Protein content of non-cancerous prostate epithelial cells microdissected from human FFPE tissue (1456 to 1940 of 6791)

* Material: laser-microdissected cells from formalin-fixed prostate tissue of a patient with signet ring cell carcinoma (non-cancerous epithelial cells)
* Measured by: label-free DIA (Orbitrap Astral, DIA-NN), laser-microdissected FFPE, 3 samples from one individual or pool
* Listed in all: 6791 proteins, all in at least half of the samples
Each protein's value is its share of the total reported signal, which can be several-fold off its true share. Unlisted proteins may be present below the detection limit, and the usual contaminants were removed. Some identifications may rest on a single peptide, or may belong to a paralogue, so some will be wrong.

symbol,description,share (ppm)
SLC26A3,Chloride anion exchanger,100
GOLGA4,Golgin subfamily A member 4,100
ACACA,Acetyl-CoA carboxylase 1,100
GAR1,H/ACA ribonucleoprotein complex subunit 1,100
EPS8L2,Epidermal growth factor receptor kinase substrate 8-like protein 2,100
PKP2,Plakophilin-2,100
ADAR,Double-stranded RNA-specific adenosine deaminase,100
EFTUD2,116 kDa U5 small nuclear ribonucleoprotein component,100
CHMP4B,Charged multivesicular body protein 4b,100
SNX3,Sorting nexin-3,100
ACOX3,Peroxisomal acyl-coenzyme A oxidase 3,100
UCHL3,Ubiquitin carboxyl-terminal hydrolase isozyme L3,100
SEPTIN11,Septin-11,100
GART,Trifunctional purine biosynthetic protein adenosine-3,100
RHOC,Rho-related GTP-binding protein RhoC,100
TKFC,Triokinase/FMN cyclase,100
PAXX,Protein PAXX,100
SF1,Splicing factor 1,100
RBM47,RNA-binding protein 47,100
SLC25A22,Mitochondrial glutamate carrier 1,100
EHD4,EH domain-containing protein 4,100
ACSF2,"Medium-chain acyl-CoA ligase ACSF2, mitochondrial",100
SFXN3,Sideroflexin-3,100
MCFD2,Multiple coagulation factor deficiency protein 2,100
SNRPA,U1 small nuclear ribonucleoprotein A,100
EIF3K,Eukaryotic translation initiation factor 3 subunit K,100
SARNP,SAP domain-containing ribonucleoprotein,100
FAN1,Fanconi-associated nuclease 1,100
PEF1,Peflin,100
TXNRD2,"Thioredoxin reductase 2, mitochondrial",100
TOLLIP,Toll-interacting protein,100
NUP205,Nuclear pore complex protein Nup205,100
NOMO3/NOMO2,BOS complex subunit NOMO3,100
ADSS2,Adenylosuccinate synthetase isozyme 2,100
SSRP1,FACT complex subunit SSRP1,100
PYM1,Partner of Y14 and mago,100
ITGA3,Integrin alpha-3,100
SH3GLB1,Endophilin-B1,100
ARFGEF2,Brefeldin A-inhibited guanine nucleotide-exchange protein 2,100
TRIM25,E3 ubiquitin/ISG15 ligase TRIM25,100
NEDD4L,E3 ubiquitin-protein ligase NEDD4-like,100
RPL36,Large ribosomal subunit protein eL36,100
UROD,Uroporphyrinogen decarboxylase,100
CPSF6,Cleavage and polyadenylation specificity factor subunit 6,100
SLC25A12,"Electrogenic aspartate/glutamate antiporter SLC25A12, mitochondrial",100
PPME1,Protein phosphatase methylesterase 1,100
ZNF326,DBIRD complex subunit ZNF326,99
TSPAN3,Tetraspanin-3,99
SH3GLB2,Endophilin-B2,99
CCAR1,Cell division cycle and apoptosis regulator protein 1,99
TESC,Calcineurin B homologous protein 3,99
FAM107B,Protein FAM107B,99
DNM1L,Dynamin-1-like protein,99
FAAH,Fatty-acid amide hydrolase 1,98
FADS2,Acyl-CoA 6-desaturase,98
IRGQ,Immunity-related GTPase family Q protein,98
TUBG1,Tubulin gamma-1 chain,98
AP3B1,AP-3 complex subunit beta-1,98
MANF,Mesencephalic astrocyte-derived neurotrophic factor,98
DAP,Death-associated protein 1,98
CSTF2,Cleavage stimulation factor subunit 2,98
NAXD,ATP-dependent (S)-NAD(P)H-hydrate dehydratase,97
CD59,CD59 glycoprotein,97
NDUFS6,"NADH dehydrogenase [ubiquinone] iron-sulfur protein 6, mitochondrial",97
ERBB2,Receptor tyrosine-protein kinase erbB-2,97
RAB8A,Ras-related protein Rab-8A,97
UBA5,Ubiquitin-like modifier-activating enzyme 5,97
EIF3I,Eukaryotic translation initiation factor 3 subunit I,97
SAP18,Histone deacetylase complex subunit SAP18,97
WDR77,Methylosome protein WDR77,97
PRKCD,Protein kinase C delta type,97
DOP1B,Protein DOP1B,97
RMDN3,Regulator of microtubule dynamics protein 3,97
EIF1,Eukaryotic translation initiation factor 1,97
COG1,Conserved oligomeric Golgi complex subunit 1,97
OXCT1,"Succinyl-CoA:3-ketoacid coenzyme A transferase 1, mitochondrial",97
MTCH1,Mitochondrial carrier homolog 1,96
RSL1D1,Ribosomal L1 domain-containing protein 1,96
U2SURP,U2 snRNP-associated SURP motif-containing protein,96
RBM25,RNA-binding protein 25,96
GCA,Grancalcin,96
EIF2S2,Eukaryotic translation initiation factor 2 subunit 2,96
ADRM1,Proteasomal ubiquitin receptor ADRM1,96
RPL36AL,Ribosomal protein eL42-like,96
UBQLN1,Ubiquilin-1,96
CLINT1,Clathrin interactor 1,96
ALG2,"Alpha-1,3/1,6-mannosyltransferase ALG2",96
DCTN1,Dynactin subunit 1,96
SLC25A10,Mitochondrial dicarboxylate carrier,96
MIA3,Transport and Golgi organization protein 1 homolog,96
COX6B1,Cytochrome c oxidase subunit 6B1,95
FDPS,Farnesyl pyrophosphate synthase,95
MIA2,Melanoma inhibitory activity protein 2,95
MAN2B1,Lysosomal alpha-mannosidase,95
GHDC,GH3 domain-containing protein,95
RBM3,RNA-binding protein 3,95
SLC25A20,Mitochondrial carnitine/acylcarnitine carrier protein,95
PCNA,Proliferating cell nuclear antigen,94
RPE,Ribulose-phosphate 3-epimerase,94
EDF1,Endothelial differentiation-related factor 1,94
FKBP5,Peptidyl-prolyl cis-trans isomerase FKBP5,94
GBF1,Golgi-specific brefeldin A-resistance guanine nucleotide exchange factor 1,94
STRAP,Serine-threonine kinase receptor-associated protein,94
PSMD6,26S proteasome non-ATPase regulatory subunit 6,94
CD2AP,CD2-associated protein,94
PGAM5,"Serine/threonine-protein phosphatase PGAM5, mitochondrial",94
RNASET2,Ribonuclease T2,94
ATP6V1H,V-type proton ATPase subunit H,94
TP53RK,EKC/KEOPS complex subunit TP53RK,94
CRYAB,Alpha-crystallin B chain,93
MRPL38,Large ribosomal subunit protein mL38,93
FLII,Protein flightless-1 homolog,93
BAG6,Large proline-rich protein BAG6,93
SLC27A1,Long-chain fatty acid transport protein 1,93
AGO1,Protein argonaute-1,93
AP3M1,AP-3 complex subunit mu-1,93
PNN,Pinin,93
CSNK2B,Casein kinase II subunit beta,93
RAD50,DNA repair protein RAD50,93
TMEM167A,Protein kish-A,93
ENSA,Alpha-endosulfine,93
RABGGTA,Geranylgeranyl transferase type-2 subunit alpha,93
CD63,CD63 antigen,93
SMARCD2,SWI/SNF-related matrix-associated actin-dependent regulator of chromatin subfamily D member 2,93
UBE2D3,Ubiquitin-conjugating enzyme E2 D3,92
NSFL1C,NSFL1 cofactor p47,92
ACSS1,"Acetyl-coenzyme A synthetase 2-like, mitochondrial",92
PRPF40A,Pre-mRNA-processing factor 40 homolog A,92
RAB3GAP2,Rab3 GTPase-activating protein non-catalytic subunit,92
AHSA1,Activator of 90 kDa heat shock protein ATPase homolog 1,92
SARG,Specifically androgen-regulated gene protein,92
LAMTOR1,Ragulator complex protein LAMTOR1,92
TOM1L2,TOM1-like protein 2,92
HEBP2,Heme-binding protein 2,92
DDX46,Probable ATP-dependent RNA helicase DDX46,92
ACE,Angiotensin-converting enzyme,92
AP3D1,AP-3 complex subunit delta-1,92
GTF2I,General transcription factor II-I,91
PSMD7,26S proteasome non-ATPase regulatory subunit 7,91
NDUFS5,NADH dehydrogenase [ubiquinone] iron-sulfur protein 5,91
RUSF1,RUS family member 1,91
BAZ1B,Tyrosine-protein kinase BAZ1B,91
ZYX,Zyxin,91
GMPPA,Mannose-1-phosphate guanylyltransferase regulatory subunit alpha,91
CRLF1,"Isoform of O75462, Cytokine receptor like factor 1",91
HLA-B,"HLA class I histocompatibility antigen, B alpha chain",91
SMARCA5,SWI/SNF-related matrix-associated actin-dependent regulator of chromatin subfamily A member 5,91
SNW1,SNW domain-containing protein 1,91
GALK1,Galactokinase,91
NEFH,Neurofilament heavy polypeptide,90
DNAJA2,DnaJ homolog subfamily A member 2,90
MRPS23,Small ribosomal subunit protein mS23,90
RHOG,Rho-related GTP-binding protein RhoG,90
COL7A1,Collagen alpha-1(VII) chain,90
CD44,CD44 antigen,90
ARMC10,Armadillo repeat-containing protein 10,90
RAB4A,Ras-related protein Rab-4A,90
TPT1,Translationally-controlled tumor protein,90
PATE1,Prostate and testis expressed protein 1,90
FARSA,Phenylalanine--tRNA ligase alpha subunit,90
RPL18A,Large ribosomal subunit protein eL20,90
ERI3,ERI1 exoribonuclease 3,90
SEC24D,Protein transport protein Sec24D,90
XPO7,Exportin-7,90
COPG2,Coatomer subunit gamma-2,90
SGSM3,Small G protein signaling modulator 3,90
BAIAP2,BAR/IMD domain-containing adapter protein 2,90
RAP1B,Ras-related protein Rap-1b,90
PKP3,Plakophilin-3,90
COPS3,COP9 signalosome complex subunit 3,90
AIMP1,Aminoacyl tRNA synthase complex-interacting multifunctional protein 1,90
CHD4,Chromodomain-helicase-DNA-binding protein 4,89
PPP1R1B,Protein phosphatase 1 regulatory subunit 1B,89
LSR,Lipolysis-stimulated lipoprotein receptor,89
WBP2,WW domain-binding protein 2,89
EEF1E1,Eukaryotic translation elongation factor 1 epsilon-1,89
MAPK3,Mitogen-activated protein kinase 3,89
BLVRA,Biliverdin reductase A,89
HNMT,Histamine N-methyltransferase,89
DDX39B,Spliceosome RNA helicase DDX39B,89
RAB5B,Ras-related protein Rab-5B,89
GSDMD,Gasdermin-D,89
PRKAR1A,cAMP-dependent protein kinase type I-alpha regulatory subunit,89
PSMD9,26S proteasome non-ATPase regulatory subunit 9,88
LARS1,"Leucine--tRNA ligase, cytoplasmic",88
DCTN3,Dynactin subunit 3,88
GCDH,"Glutaryl-CoA dehydrogenase, mitochondrial",88
IRF2BPL,Probable E3 ubiquitin-protein ligase IRF2BPL,88
ALDOC,Fructose-bisphosphate aldolase C,88
CCDC47,PAT complex subunit CCDC47,88
COPS6,COP9 signalosome complex subunit 6,88
ATAD3A,ATPase family AAA domain-containing protein 3A,88
PEA15,Astrocytic phosphoprotein PEA-15,88
SLFN5,Schlafen family member 5,88
CCDC124,Coiled-coil domain-containing protein 124,88
ZNF207,BUB3-interacting and GLEBS motif-containing protein ZNF207,88
MUC6,Mucin-6,88
CROCC2,Ciliary rootlet coiled-coil protein 2,88
SRP72,Signal recognition particle subunit SRP72,88
SFXN1,Sideroflexin-1,88
PPP3R1,Calcineurin subunit B type 1,87
COG5,Conserved oligomeric Golgi complex subunit 5,87
ACP2,Lysosomal acid phosphatase,87
SART1,U4/U6.U5 tri-snRNP-associated protein 1,87
BRIX1,Ribosome biogenesis protein BRX1 homolog,87
RAB3C,Ras-related protein Rab-3C,87
ATP6AP1,V-type proton ATPase subunit S1,87
AFDN,Afadin,87
MMUT,"Methylmalonyl-CoA mutase, mitochondrial",86
DDX21,Nucleolar RNA helicase 2,86
VPS4A,Vacuolar protein sorting-associated protein 4A,86
ERAP1,Endoplasmic reticulum aminopeptidase 1,86
RBBP4,Histone-binding protein RBBP4,86
TMX4,Thioredoxin-related transmembrane protein 4,86
PLAA,Phospholipase A-2-activating protein,86
SPRYD4,SPRY domain-containing protein 4,86
HMGN1,Non-histone chromosomal protein HMG-14,86
SEPTIN8,Septin-8,86
DGLUCY,"D-glutamate cyclase, mitochondrial",86
BZW2,eIF5-mimic protein 1,86
SNX12,Sorting nexin-12,86
TUBGCP6,Gamma-tubulin complex component 6,86
TMED1,Transmembrane emp24 domain-containing protein 1,86
TIMP1,Metalloproteinase inhibitor 1,86
ARMC1,Armadillo repeat-containing protein 1,86
SNX2,Sorting nexin-2,86
ACOT9,"Acyl-coenzyme A thioesterase 9, mitochondrial",86
GRPEL1,"GrpE protein homolog 1, mitochondrial",86
DYNLL1,"Dynein light chain 1, cytoplasmic",85
VAMP3,Vesicle-associated membrane protein 3,85
UBE3A,Ubiquitin-protein ligase E3A,85
CARHSP1,Calcium-regulated heat-stable protein 1,85
PLA2G4A,Cytosolic phospholipase A2,85
KIAA2013,Uncharacterized protein KIAA2013,85
SAE1,SUMO-activating enzyme subunit 1,85
PSMB8,Proteasome subunit beta type-8,85
RNPS1,RNA-binding protein with serine-rich domain 1,85
COG7,Conserved oligomeric Golgi complex subunit 7,85
OPA1,"Dynamin-like GTPase OPA1, mitochondrial",85
MATN2,Matrilin-2,85
GUK1,Guanylate kinase,85
OLA1,Obg-like ATPase 1,85
PICALM,Phosphatidylinositol-binding clathrin assembly protein,85
DSG2,Desmoglein-2,85
GOLGA2,Golgin subfamily A member 2,85
CHDH,"Choline dehydrogenase, mitochondrial",85
ERGIC3,Endoplasmic reticulum-Golgi intermediate compartment protein 3,84
GNPDA1,Glucosamine-6-phosphate deaminase 1,84
SON,Protein SON,84
SERPING1,Plasma protease C1 inhibitor,84
OCIAD1,OCIA domain-containing protein 1,84
FBLN1,Fibulin-1,84
COPS5,COP9 signalosome complex subunit 5,84
CGN,Cingulin,84
SKIC8,Superkiller complex protein 8,84
ACY1,Aminoacylase-1,84
FUNDC2,FUN14 domain-containing protein 2,84
PI4KA,Phosphatidylinositol 4-kinase alpha,84
ATP6V1C1,V-type proton ATPase subunit C 1,84
LCLAT1,Lysocardiolipin acyltransferase 1,84
RDX,Radixin,84
SMARCA2,SWI/SNF-related matrix-associated actin-dependent regulator of chromatin subfamily A member 2,83
SLC12A2,Solute carrier family 12 member 2,83
PDIA5,Protein disulfide-isomerase A5,83
BPHL,Serine hydrolase BPHL,83
STEAP2,Metalloreductase STEAP2,83
COPS4,COP9 signalosome complex subunit 4,83
TMEM11,"Transmembrane protein 11, mitochondrial",83
VPS36,Vacuolar protein-sorting-associated protein 36,83
SORBS2,Sorbin and SH3 domain-containing protein 2,83
GLIPR2,Golgi-associated plant pathogenesis-related protein 1,83
STXBP2,Syntaxin-binding protein 2,83
LBR,Delta(14)-sterol reductase LBR,83
MYH10,Myosin-10,83
ADPRS,ADP-ribosylhydrolase ARH3,82
SUPT4H1,Transcription elongation factor SPT4,82
BPNT1,"3'(2'),5'-bisphosphate nucleotidase 1",82
TJP1,Tight junction protein 1,82
ALDH1A2,Retinal dehydrogenase 2,82
CEP350,Centrosome-associated protein 350,82
GNS,N-acetylglucosamine-6-sulfatase,82
ARMCX3,Armadillo repeat-containing X-linked protein 3,82
SERBP1,SERPINE1 mRNA-binding protein 1,82
RCN2,Reticulocalbin-2,82
CDC37,Hsp90 co-chaperone Cdc37,82
ACAD9,"Complex I assembly factor ACAD9, mitochondrial",82
SF3B4,Splicing factor 3B subunit 4,82
SUGT1,Protein SGT1 homolog,82
PPIF,"Peptidyl-prolyl cis-trans isomerase F, mitochondrial",82
OLFML3,Olfactomedin-like protein 3,82
COG3,Conserved oligomeric Golgi complex subunit 3,81
ARHGEF37,Rho guanine nucleotide exchange factor 37,81
HMGCS2,"Hydroxymethylglutaryl-CoA synthase, mitochondrial",81
FAHD1,"Oxaloacetate tautomerase FAHD1, mitochondrial",81
STEAP3,Metalloreductase STEAP3,81
PRXL2A,Peroxiredoxin-like 2A,81
PTPN11,Tyrosine-protein phosphatase non-receptor type 11,81
DLG1,Disks large homolog 1,81
OGN,Mimecan,81
TMEM214,Transmembrane protein 214,81
GOLPH3,Golgi phosphoprotein 3,81
PMM2,Phosphomannomutase 2,81
APOO,MICOS complex subunit MIC26,81
GOLPH3L,Golgi phosphoprotein 3-like,81
CFB,Complement factor B,81
SCRIB,Protein scribble homolog,81
MRI1,Methylthioribose-1-phosphate isomerase,81
IDH3G,"Isocitrate dehydrogenase [NAD] subunit gamma, mitochondrial",81
COPS7A,COP9 signalosome complex subunit 7a,81
HLA-DPB1,"HLA class II histocompatibility antigen, DP beta 1 chain",81
PPP1R9B,Neurabin-2,81
PLIN3,Perilipin-3,80
SDF4,45 kDa calcium-binding protein,80
AIDA,"Axin interactor, dorsalization-associated protein",80
BCAT2,"Branched-chain-amino-acid aminotransferase, mitochondrial",80
PLSCR3,Phospholipid scramblase 3,80
UCHL5,Ubiquitin carboxyl-terminal hydrolase isozyme L5,80
SRSF11,Serine/arginine-rich splicing factor 11,80
MAP1S,Microtubule-associated protein 1S,80
SH3GL1,Endophilin-A2,80
EIF3G,Eukaryotic translation initiation factor 3 subunit G,80
IGF2R,Cation-independent mannose-6-phosphate receptor,80
PLS3,Plastin-3,80
AEBP1,Adipocyte enhancer-binding protein 1,80
ARHGDIB,Rho GDP-dissociation inhibitor 2,80
MAN2A1,Alpha-mannosidase 2,80
CHP1,Calcineurin B homologous protein 1,80
ABCF1,ATP-binding cassette sub-family F member 1,80
SERPINB1,Leukocyte elastase inhibitor,79
MFAP4,Microfibril-associated glycoprotein 4,79
ZC3HAV1,Zinc finger CCCH-type antiviral protein 1,79
COG4,Conserved oligomeric Golgi complex subunit 4,79
DNAJB11,DnaJ homolog subfamily B member 11,79
ARPC1B,Actin-related protein 2/3 complex subunit 1B,79
MCM3AP,Germinal-center associated nuclear protein,79
NAGLU,Alpha-N-acetylglucosaminidase,79
GCLM,Glutamate--cysteine ligase regulatory subunit,79
MSL3,MSL complex subunit 3,79
PRRC2A,Protein PRRC2A,79
WRNIP1,ATPase WRNIP1,79
MRE11,Double-strand break repair protein MRE11,78
ACADS,"Short-chain specific acyl-CoA dehydrogenase, mitochondrial",78
TAB3,TGF-beta-activated kinase 1 and MAP3K7-binding protein 3,78
PSMD10,26S proteasome non-ATPase regulatory subunit 10,78
GALK2,N-acetylgalactosamine kinase,78
HINT3,Adenosine 5'-monophosphoramidase HINT3,78
PARVA,Alpha-parvin,78
HMGB2,High mobility group protein B2,78
RANBP2,E3 SUMO-protein ligase RanBP2,78
STK24,Serine/threonine-protein kinase 24,78
RBM12,RNA-binding protein 12,78
UTRN,Utrophin,78
SNX5,Sorting nexin-5,78
PPM1G,Protein phosphatase 1G,78
ADD3,Gamma-adducin,78
MOB1A,MOB kinase activator 1A,78
PPIE,Peptidyl-prolyl cis-trans isomerase E,78
NUDCD2,NudC domain-containing protein 2,78
TOP2B,DNA topoisomerase 2-beta,78
ALOX15B,Polyunsaturated fatty acid lipoxygenase ALOX15B,77
WBP11,WW domain-binding protein 11,77
LMF2,Lipase maturation factor 2,77
HNRNPLL,Heterogeneous nuclear ribonucleoprotein L-like,77
H6PD,GDH/6PGL endoplasmic bifunctional protein,77
TNS1,Tensin-1,77
SLC38A10,Solute carrier family 38 member 10,77
NUDCD1,NudC domain-containing protein 1,77
CDHR3,Cadherin-related family member 3,77
SPCS1,Signal peptidase complex subunit 1,77
NUBP1,Cytosolic Fe-S cluster assembly factor NUBP1,77
TANGO2,Transport and Golgi organization protein 2 homolog,77
HIP1R,Huntingtin-interacting protein 1-related protein,77
SF3B6,Splicing factor 3B subunit 6,77
TM7SF2,Delta(14)-sterol reductase TM7SF2,77
STK39,STE20/SPS1-related proline-alanine-rich protein kinase,77
DHRS4,Dehydrogenase/reductase SDR family member 4,77
MSI2,RNA-binding protein Musashi homolog 2,77
CNTRL,Centriolin,77
CDK9,Cyclin-dependent kinase 9,77
MCCC1,"Methylcrotonoyl-CoA carboxylase subunit alpha, mitochondrial",77
B4GALT1,"Beta-1,4-galactosyltransferase 1",77
EXOC8,Exocyst complex component 8,77
TMEM245,Transmembrane protein 245,76
AACS,Acetoacetyl-CoA synthetase,76
XPC,DNA repair protein complementing XP-C cells,76
MRPS28,Small ribosomal subunit protein bS1m,76
CHMP2B,Charged multivesicular body protein 2b,76
EIF2A,Eukaryotic translation initiation factor 2A,76
HERC4,Probable E3 ubiquitin-protein ligase HERC4,76
TSPO,Translocator protein,76
VMAC,Vimentin-type intermediate filament-associated coiled-coil protein,76
GOLGA5,Golgin subfamily A member 5,76
AP3S1,AP-3 complex subunit sigma-1,76
WDR7,WD repeat-containing protein 7,76
MAP7,Ensconsin,75
MRPL19,Large ribosomal subunit protein bL19m,75
CUL4B,Cullin-4B,75
SIGMAR1,Sigma non-opioid intracellular receptor 1,75
SNX27,Sorting nexin-27,75
UBA3,NEDD8-activating enzyme E1 catalytic subunit,75
GLUL,Glutamine synthetase,75
TTR,Transthyretin,75
RAB21,Ras-related protein Rab-21,75
RSU1,Ras suppressor protein 1,75
ATP13A1,Endoplasmic reticulum transmembrane helix translocase,75
ACTR1B,Beta-centractin,75
ELMOD2,ELMO domain-containing protein 2,75
LUC7L3,Luc7-like protein 3,75
TPP2,Tripeptidyl-peptidase 2,75
NSDHL,"Sterol-4-alpha-carboxylate 3-dehydrogenase, decarboxylating",75
NPTN,Neuroplastin,75
IFT27,Intraflagellar transport protein 27 homolog,75
G3BP2,Ras GTPase-activating protein-binding protein 2,75
NMT1,Glycylpeptide N-tetradecanoyltransferase 1,75
CLCC1,Chloride channel CLIC-like protein 1,74
POLR2B,DNA-directed RNA polymerase II subunit RPB2,74
GTPBP1,GTP-binding protein 1,74
TRPM4,Transient receptor potential cation channel subfamily M member 4,74
MRPL18,Large ribosomal subunit protein uL18m,74
PPIG,Peptidyl-prolyl cis-trans isomerase G,74
ACTB,"Isoform of P60709, Actin, cytoplasmic 1",74
GMPR,GMP reductase 1,74
ESYT2,Extended synaptotagmin-2,74
CBR3,Carbonyl reductase [NADPH] 3,74
BDH1,"D-beta-hydroxybutyrate dehydrogenase, mitochondrial",74
PSIP1,PC4 and SFRS1-interacting protein,74
PYCR2,Pyrroline-5-carboxylate reductase 2,74
EHD1,EH domain-containing protein 1,74
GAK,Cyclin-G-associated kinase,74
CNN3,Calponin-3,73
TTLL12,Tubulin--tyrosine ligase-like protein 12,73
SCRN1,Secernin-1,73
SHROOM1,Protein Shroom1,73
IGKV2-28/IGKV2D-28,Immunoglobulin kappa variable 2-28,73
STX7,Syntaxin-7,73
RPS27L,Ribosomal protein eS27-like,73
SQSTM1,Sequestosome-1,73
HSP90B2P,Putative endoplasmin-like protein,73
SEC63,Translocation protein SEC63 homolog,73
RAD21,Double-strand-break repair protein rad21 homolog,73
MYO5C,Unconventional myosin-Vc,73
IFIT3,Interferon-induced protein with tetratricopeptide repeats 3,73
IGLC2/IGLC3,Immunoglobulin lambda constant 2,73
MDP1,Magnesium-dependent phosphatase 1,73
CELF1,CUGBP Elav-like family member 1,73
PNKD,Probable thioesterase PNKD,73
DDX6,Probable ATP-dependent RNA helicase DDX6,73
ELOC,Elongin-C,73
NISCH,Nischarin,73
IGBP1,Immunoglobulin-binding protein 1,73
IPO7,Importin-7,73
SLC1A5,Neutral amino acid transporter B(0),73
CUL5,Cullin-5,73
RPS6KA1,Ribosomal protein S6 kinase alpha-1,73
TUBB3,Tubulin beta-3 chain,72
TPD52,Tumor protein D52,72
SUOX,"Sulfite oxidase, mitochondrial",72
PAK4,Serine/threonine-protein kinase PAK 4,72
DNASE2,Deoxyribonuclease-2-alpha,72
ACBD3,Golgi resident protein GCP60,72
FAM136A,Protein FAM136A,72
SIAE,Sialate O-acetylesterase,72
GRIPAP1,GRIP1-associated protein 1,72
CERS4,Ceramide synthase 4,72
EPS15,Epidermal growth factor receptor substrate 15,72
PTPA,Serine/threonine-protein phosphatase 2A activator,72
RELA,Transcription factor p65,72
TSG101,Tumor susceptibility gene 101 protein,72
LIMCH1,LIM and calponin homology domains-containing protein 1,72
SNRPF,Small nuclear ribonucleoprotein F,72
NUDT19,Acyl-coenzyme A diphosphatase NUDT19,72
TMEM126A,Transmembrane protein 126A,72
BROX,BRO1 domain-containing protein BROX,71
BDH2,Dehydrogenase/reductase SDR family member 6,71
PKP4,Plakophilin-4,71
PCYT2,Ethanolamine-phosphate cytidylyltransferase,71
RAD23A,UV excision repair protein RAD23 homolog A,71
IRF6,Interferon regulatory factor 6,71
CTSH,Pro-cathepsin H,71
TIMM13,Mitochondrial import inner membrane translocase subunit Tim13,71
A1BG,Alpha-1B-glycoprotein,71
TRAPPC4,Trafficking protein particle complex subunit 4,71
UBE2I,SUMO-conjugating enzyme UBC9,71
CDK11B,Cyclin-dependent kinase 11B,71
VPS26B,Vacuolar protein sorting-associated protein 26B,71